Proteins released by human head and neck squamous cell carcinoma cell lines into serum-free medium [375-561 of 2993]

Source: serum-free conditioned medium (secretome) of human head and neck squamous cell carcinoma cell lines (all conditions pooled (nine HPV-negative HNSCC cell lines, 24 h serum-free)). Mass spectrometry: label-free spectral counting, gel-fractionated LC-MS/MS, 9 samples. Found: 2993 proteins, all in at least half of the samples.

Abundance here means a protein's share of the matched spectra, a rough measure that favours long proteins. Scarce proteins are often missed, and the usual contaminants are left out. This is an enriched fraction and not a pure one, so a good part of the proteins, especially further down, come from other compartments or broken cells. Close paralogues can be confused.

375. NUDC, Nuclear migration protein nudC — 560 ppm, known location: cytoplasm and cytoskeleton
376. RNH1, Ribonuclease inhibitor — 560 ppm, known location: cytoplasm and nucleus
377. TNC, Tenascin — 560 ppm, known location: secreted and extracellular space
378. PSMB5, Proteasome subunit beta type-5 — 560 ppm, known location: cytoplasm and nucleus
379. RPS3, Small ribosomal subunit protein uS3 — 550 ppm, known location: cytoplasm and nucleus
380. APEH, Acylamino-acid-releasing enzyme — 550 ppm, known location: cytoplasm
381. MAT2A/MAT1A, S-adenosylmethionine synthase isoform type-2 — 550 ppm
382. JAG1, Protein jagged-1 — 550 ppm, known location: membrane and cell membrane
383. NARS1, Asparagine--tRNA ligase, cytoplasmic — 550 ppm, known location: cytoplasm
384. SAFB, Scaffold attachment factor B1 — 550 ppm, known location: nucleus
385. ECPAS, Proteasome adapter and scaffold protein ECM29 — 550 ppm, known location: endoplasmic reticulum and endosome
386. H4C1, Histone H4 — 550 ppm, known location: nucleus and chromosome
387. CDH1, Cadherin-1 — 550 ppm, known location: cell junction and adherens junction
388. RPLP2/RPLP1, Large ribosomal subunit protein P2 — 550 ppm
389. THOP1, Thimet oligopeptidase — 550 ppm, known location: cytoplasm
390. SERPINB2, Plasminogen activator inhibitor 2 — 550 ppm, known location: cytoplasm and secreted
391. DDT/DDTL, D-dopachrome decarboxylase — 550 ppm, known location: cytoplasm
392. EIF4B, Eukaryotic translation initiation factor 4B — 540 ppm
393. GDI1, Rab GDP dissociation inhibitor alpha — 540 ppm, known location: cytoplasm and Golgi
394. PSMB2, Proteasome subunit beta type-2 — 540 ppm, known location: cytoplasm and nucleus
395. ACTA1/ACTC1/ACTG2/…, Actin, alpha skeletal muscle — 540 ppm, known location: cytoplasm and cytoskeleton
396. ITGB4, Integrin beta-4 — 530 ppm, known location: cell membrane and cell junction
397. ARCN1, Coatomer subunit delta — 530 ppm, known location: cytoplasm and Golgi
398. HNRNPAB, Heterogeneous nuclear ribonucleoprotein A/B — 530 ppm, known location: nucleus and cytoplasm
399. CALM3/CALM2/CALM1/…, Calmodulin-3 — 530 ppm, known location: cytoplasm and cytoskeleton
400. DKK3, Dickkopf-related protein 3 — 530 ppm, known location: secreted
401. PSMA4, Proteasome subunit alpha type-4 — 530 ppm, known location: cytoplasm and nucleus
402. SUPT6H, Transcription elongation factor SPT6 — 530 ppm, known location: nucleus
403. MAPRE1, Microtubule-associated protein RP/EB family member 1 — 530 ppm, known location: cytoplasm and cytoskeleton
404. PNP, Purine nucleoside phosphorylase — 530 ppm, known location: cytoplasm
405. PSME1, Proteasome activator complex subunit 1 — 530 ppm
406. PSMB3, Proteasome subunit beta type-3 — 530 ppm, known location: cytoplasm and nucleus
407. GLUD1/GLUD2, Glutamate dehydrogenase 1, mitochondrial — 530 ppm, known location: mitochondrion and endoplasmic reticulum
408. CNDP2, Cytosolic non-specific dipeptidase — 520 ppm, known location: cytoplasm
409. S100A11, Protein S100-A11 — 520 ppm, known location: cytoplasm and nucleus
410. EXT2, Exostosin-2 — 520 ppm, known location: Golgi and endoplasmic reticulum
411. ACO1/PDE2A, Cytoplasmic aconitate hydratase — 520 ppm, known location: cytoplasm and cytosol
412. SF3B1, Splicing factor 3B subunit 1 — 520 ppm, known location: nucleus
413. ACTR3/ACTR3B/ACTR3C, Actin-related protein 3 — 520 ppm, known location: cytoplasm and cytoskeleton
414. HLA-A, HLA class I histocompatibility antigen, A alpha chain — 520 ppm, known location: cell membrane and endoplasmic reticulum
415. CAPRIN1, Caprin-1 — 520 ppm, known location: cytoplasm and cytoplasmic ribonucleoprotein granule
416. SDC4, Syndecan-4 — 520 ppm, known location: membrane and secreted
417. AP2B1, AP-2 complex subunit beta — 520 ppm, known location: cell membrane and membrane
418. NACA, Nascent polypeptide-associated complex subunit alpha — 520 ppm, known location: cytoplasm and nucleus
419. MANBA, Beta-mannosidase — 510 ppm, known location: lysosome
420. PRDX5, Peroxiredoxin-5, mitochondrial — 510 ppm, known location: mitochondrion and cytoplasm
421. NONO, Non-POU domain-containing octamer-binding protein — 510 ppm, known location: nucleus and nucleolus
422. PUF60, Poly(U)-binding-splicing factor PUF60 — 510 ppm, known location: nucleus
423. RPS12, Small ribosomal subunit protein eS12 — 510 ppm, known location: cytoplasm and nucleus
424. GLO1, Lactoylglutathione lyase — 510 ppm
425. LRRFIP1, Leucine-rich repeat flightless-interacting protein 1 — 510 ppm, known location: nucleus and cytoplasm
426. ANXA1, Annexin A1 — 510 ppm, known location: nucleus and cytoplasm
427. OTUB1, Ubiquitin thioesterase OTUB1 — 510 ppm, known location: cytoplasm
428. A1BG, Alpha-1B-glycoprotein — 500 ppm, known location: secreted
429. AKR1A1, Aldo-keto reductase family 1 member A1 — 500 ppm, known location: cytoplasm and cytosol
430. NSFL1C, NSFL1 cofactor p47 — 500 ppm, known location: nucleus and Golgi
431. LIMA1/LIMD2, LIM domain and actin-binding protein 1 — 500 ppm, known location: cytoplasm and cell junction
432. AKAP12, A-kinase anchor protein 12 — 490 ppm, known location: cytoplasm and cell cortex
433. EIF2A, Eukaryotic translation initiation factor 2A — 490 ppm
434. EIF5B, Eukaryotic translation initiation factor 5B — 490 ppm, known location: cytoplasm
435. FUS, RNA-binding protein FUS — 490 ppm, known location: nucleus
436. GCLC, Glutamate--cysteine ligase catalytic subunit — 490 ppm
437. DSTN, Destrin — 490 ppm
438. RARS1, Arginine--tRNA ligase, cytoplasmic — 490 ppm, known location: cytoplasm and cytosol
439. SEMA4B, Semaphorin-4B — 490 ppm, known location: membrane
440. MVP, Major vault protein — 490 ppm, known location: cytoplasm and nucleus
441. CLIC4, Chloride intracellular channel protein 4 — 480 ppm, known location: cytoplasm and cytoskeleton
442. DBNL, Drebrin-like protein — 480 ppm, known location: cytoplasm and cytoskeleton
443. CKAP5, Cytoskeleton-associated protein 5 — 480 ppm, known location: cytoplasm and cytoskeleton
444. QARS1, Glutamine--tRNA ligase — 480 ppm, known location: cytoplasm and cytosol
445. PRDX2, Peroxiredoxin-2 — 480 ppm, known location: cytoplasm
446. USP7, Ubiquitin carboxyl-terminal hydrolase 7 — 480 ppm, known location: nucleus and cytoplasm
447. ARHGDIB, Rho GDP-dissociation inhibitor 2 — 480 ppm, known location: cytoplasm and cytosol
448. FTH1, Ferritin heavy chain — 480 ppm, known location: cytoplasm and lysosome
449. MMP10, Stromelysin-2 — 480 ppm, known location: secreted and extracellular space
450. PAICS, Bifunctional phosphoribosylaminoimidazole carboxylase/phosphoribosylaminoimidazole succinocarboxamide synthetase — 480 ppm
451. SEMA7A, Semaphorin-7A — 480 ppm, known location: cell membrane
452. INHBA, Inhibin beta A chain — 480 ppm, known location: secreted
453. HSP90AB2P, Putative heat shock protein HSP 90-beta 2 — 480 ppm, known location: cytoplasm
454. PFKP, ATP-dependent 6-phosphofructokinase, platelet type — 480 ppm, known location: cytoplasm
455. HINT1, Adenosine 5'-monophosphoramidase HINT1 — 470 ppm, known location: cytoplasm and nucleus
456. TPP1, Tripeptidyl-peptidase 1 — 470 ppm, known location: lysosome and melanosome
457. EIF2S3/EIF2S3B, Eukaryotic translation initiation factor 2 subunit 3 — 470 ppm, known location: cytoplasm and cytosol
458. ECM1, Extracellular matrix protein 1 — 470 ppm, known location: secreted and extracellular space
459. PLIN3, Perilipin-3 — 470 ppm, known location: lipid droplet and endosome membrane
460. PDIA6, Protein disulfide-isomerase A6 — 470 ppm, known location: endoplasmic reticulum and cell membrane
461. GGCT, Gamma-glutamylcyclotransferase — 470 ppm
462. NAP1L4, Nucleosome assembly protein 1-like 4 — 470 ppm, known location: nucleus and cytoplasm
463. FGFBP1, Fibroblast growth factor-binding protein 1 — 470 ppm, known location: secreted and extracellular space
464. CFB, Complement factor B — 470 ppm, known location: secreted and cell surface
465. HYOU1, Hypoxia up-regulated protein 1 — 470 ppm, known location: endoplasmic reticulum
466. GSR, Glutathione reductase, mitochondrial — 460 ppm, known location: mitochondrion and cytoplasm
467. TPD52L2, Tumor protein D54 — 460 ppm
468. FH, Fumarate hydratase, mitochondrial — 460 ppm, known location: mitochondrion and cytoplasm
469. PRMT1/PRMT8, Protein arginine N-methyltransferase 1 — 460 ppm, known location: nucleus and nucleoplasm
470. EIF2S1, Eukaryotic translation initiation factor 2 subunit 1 — 460 ppm, known location: cytoplasm and stress granule
471. USP14, Ubiquitin carboxyl-terminal hydrolase 14 — 460 ppm, known location: cytoplasm and cell membrane
472. ANP32B, Acidic leucine-rich nuclear phosphoprotein 32 family member B — 460 ppm, known location: nucleus and cytoplasm
473. ACO2, Aconitate hydratase, mitochondrial — 460 ppm, known location: mitochondrion
474. ME1, NADP-dependent malic enzyme — 460 ppm, known location: cytoplasm
475. RCN1, Reticulocalbin-1 — 460 ppm, known location: endoplasmic reticulum
476. PGM2, Phosphopentomutase — 460 ppm, known location: cytoplasm and cytosol
477. GSPT1/GSPT2, Eukaryotic peptide chain release factor GTP-binding subunit ERF3A — 450 ppm
478. CTSA, Lysosomal protective protein — 450 ppm, known location: lysosome
479. NAXE, NAD(P)H-hydrate epimerase — 450 ppm, known location: mitochondrion and secreted
480. PGM1, Phosphoglucomutase-1 — 450 ppm, known location: cytoplasm
481. LAMA1, Laminin subunit alpha-1 — 450 ppm, known location: secreted and extracellular space
482. PAFAH1B1, Platelet-activating factor acetylhydrolase IB subunit beta — 440 ppm, known location: cytoplasm and cytoskeleton
483. HMGB3, High mobility group protein B3 — 440 ppm, known location: nucleus and chromosome
484. RBBP4, Histone-binding protein RBBP4 — 440 ppm, known location: nucleus and chromosome
485. PSMB7, Proteasome subunit beta type-7 — 440 ppm, known location: cytoplasm and nucleus
486. HMGCS1/HMGCS2, Hydroxymethylglutaryl-CoA synthase, cytoplasmic — 440 ppm, known location: cytoplasm
487. PSMB8, Proteasome subunit beta type-8 — 440 ppm, known location: cytoplasm and nucleus
488. LAD1, Ladinin-1 — 440 ppm, known location: secreted and extracellular space
489. GSS, Glutathione synthetase — 440 ppm
490. SERPINB6, Serpin B6 — 440 ppm, known location: cytoplasm
491. PRPF8, Pre-mRNA-processing-splicing factor 8 — 440 ppm, known location: nucleus
492. CST6, Cystatin-M — 440 ppm, known location: secreted
493. EIF3D, Eukaryotic translation initiation factor 3 subunit D — 440 ppm, known location: cytoplasm
494. EIF3G, Eukaryotic translation initiation factor 3 subunit G — 440 ppm, known location: cytoplasm and nucleus
495. BMP1/TLL1, Bone morphogenetic protein 1 — 430 ppm, known location: Golgi and secreted
496. CTNNB1, Catenin beta-1 — 430 ppm, known location: cytoplasm and nucleus
497. CDC37, Hsp90 co-chaperone Cdc37 — 430 ppm, known location: cytoplasm
498. DYNLL1, Dynein light chain 1, cytoplasmic — 430 ppm, known location: cytoplasm and cytoskeleton
499. EFTUD2, 116 kDa U5 small nuclear ribonucleoprotein component — 430 ppm, known location: nucleus
500. ANP32A/ANP32D/ANP32CP, Acidic leucine-rich nuclear phosphoprotein 32 family member A — 430 ppm, known location: nucleus and cytoplasm
501. USP5, Ubiquitin carboxyl-terminal hydrolase 5 — 430 ppm, known location: cytoplasm and stress granule
502. ADH5, Alcohol dehydrogenase class-3 — 430 ppm, known location: cytoplasm
503. DPP9, Dipeptidyl peptidase 9 — 430 ppm, known location: cytoplasm and cytosol
504. SEPTIN9, Septin-9 — 430 ppm, known location: cytoplasm and cytoskeleton
505. PSMB4, Proteasome subunit beta type-4 — 430 ppm, known location: cytoplasm and nucleus
506. PLOD2, Procollagen-lysine,2-oxoglutarate 5-dioxygenase 2 — 430 ppm, known location: rough endoplasmic reticulum membrane
507. GNS, N-acetylglucosamine-6-sulfatase — 430 ppm, known location: lysosome
508. STC2, Stanniocalcin-2 — 430 ppm, known location: secreted
509. TJP1, Tight junction protein 1 — 430 ppm, known location: cell membrane and cell junction
510. YARS1, Tyrosine--tRNA ligase, cytoplasmic — 430 ppm, known location: cytoplasm and nucleus
511. SCRN1, Secernin-1 — 420 ppm, known location: cytoplasm
512. PTGFRN, Prostaglandin F2 receptor negative regulator — 420 ppm, known location: endoplasmic reticulum and Golgi
513. PTMA, Prothymosin alpha — 420 ppm, known location: nucleus
514. RANGAP1, Ran GTPase-activating protein 1 — 420 ppm, known location: cytoplasm and nucleus
515. TNKS1BP1, 182 kDa tankyrase-1-binding protein — 420 ppm, known location: nucleus and cytoplasm
516. ELAVL1, ELAV-like protein 1 — 420 ppm, known location: cytoplasm and nucleus
517. UCHL3, Ubiquitin carboxyl-terminal hydrolase isozyme L3 — 420 ppm, known location: cytoplasm
518. GOLM1, Golgi membrane protein 1 — 420 ppm, known location: Golgi
519. PSME2, Proteasome activator complex subunit 2 — 420 ppm
520. ADAM10, Disintegrin and metalloproteinase domain-containing protein 10 — 420 ppm, known location: cell membrane and Golgi
521. UPF1, Regulator of nonsense transcripts 1 — 420 ppm, known location: cytoplasm and p-body
522. STRAP, Serine-threonine kinase receptor-associated protein — 420 ppm, known location: cytoplasm and nucleus
523. COL5A1, Collagen alpha-1(V) chain — 420 ppm, known location: secreted and extracellular space
524. CHORDC1, Cysteine and histidine-rich domain-containing protein 1 — 420 ppm
525. OLA1, Obg-like ATPase 1 — 420 ppm, known location: cytoplasm and nucleus
526. PLAA, Phospholipase A-2-activating protein — 420 ppm, known location: nucleus and cytoplasm
527. CYCS, Cytochrome c — 420 ppm, known location: mitochondrion
528. CNN2, Calponin-2 — 410 ppm
529. MARCKS, Myristoylated alanine-rich C-kinase substrate — 410 ppm, known location: cell membrane and cytoplasm
530. GMPS, GMP synthase [glutamine-hydrolyzing] — 410 ppm, known location: cytoplasm and cytosol
531. SPAG9/MAPK8IP3, C-Jun-amino-terminal kinase-interacting protein 4 — 410 ppm, known location: cytoplasm and perinuclear region
532. RAB7A, Ras-related protein Rab-7a — 410 ppm, known location: cytoplasmic vesicle and phagosome membrane
533. RUVBL2, RuvB-like 2 — 410 ppm, known location: nucleus and nucleoplasm
534. CPA4, Carboxypeptidase A4 — 410 ppm, known location: secreted
535. ACP1, Low molecular weight phosphotyrosine protein phosphatase — 410 ppm, known location: cytoplasm
536. SLK, STE20-like serine/threonine-protein kinase — 410 ppm, known location: cytoplasm
537. COL18A1, Collagen alpha-1(XVIII) chain — 410 ppm, known location: secreted and extracellular space
538. EIF3L, Eukaryotic translation initiation factor 3 subunit L — 410 ppm, known location: cytoplasm
539. TIMP2, Metalloproteinase inhibitor 2 — 410 ppm, known location: secreted
540. DNMT1, DNA (cytosine-5)-methyltransferase 1 — 410 ppm, known location: nucleus
541. EIF4H, Eukaryotic translation initiation factor 4H — 400 ppm, known location: cytoplasm and perinuclear region
542. ERP44, Endoplasmic reticulum resident protein 44 — 400 ppm, known location: endoplasmic reticulum
543. GLG1, Golgi apparatus protein 1 — 400 ppm, known location: Golgi and cytoplasm
544. HK1/HKDC1/HK3, Hexokinase-1 — 400 ppm, known location: mitochondrion and cytoplasm
545. NAP1L1, Nucleosome assembly protein 1-like 1 — 400 ppm, known location: nucleus and melanosome
546. PGLS, 6-phosphogluconolactonase — 400 ppm, known location: cytoplasm
547. BLVRB, Flavin reductase (NADPH) — 400 ppm, known location: cytoplasm
548. RPLP0/RPLP0P6, Large ribosomal subunit protein uL10 — 400 ppm, known location: nucleus and cytoplasm
549. TSN, Translin — 400 ppm, known location: cytoplasm and nucleus
550. ARF3, ADP-ribosylation factor 3 — 400 ppm, known location: Golgi and cytoplasm
551. NUDT5, ADP-sugar pyrophosphatase — 400 ppm, known location: nucleus
552. COL6A1, Collagen alpha-1(VI) chain — 400 ppm, known location: secreted and extracellular space
553. MKI67, Proliferation marker protein Ki-67 — 400 ppm, known location: chromosome and nucleus
554. PCMT1, Protein-L-isoaspartate(D-aspartate) O-methyltransferase — 400 ppm, known location: cytoplasm and cytosol
555. UBA2, SUMO-activating enzyme subunit 2 — 400 ppm, known location: cytoplasm and nucleus
556. OAT, Ornithine aminotransferase, mitochondrial — 400 ppm, known location: mitochondrion
557. STAT1, Signal transducer and activator of transcription 1-alpha/beta — 400 ppm, known location: cytoplasm and nucleus
558. BAG3, BAG family molecular chaperone regulator 3 — 400 ppm, known location: nucleus and cytoplasm
559. SHMT2, Serine hydroxymethyltransferase, mitochondrial — 390 ppm, known location: mitochondrion and cytoplasm
560. RAC1/RAC3, Ras-related C3 botulinum toxin substrate 1 — 390 ppm, known location: cell membrane and melanosome
561. HNRNPM, Heterogeneous nuclear ribonucleoprotein M — 390 ppm, known location: nucleus and nucleolus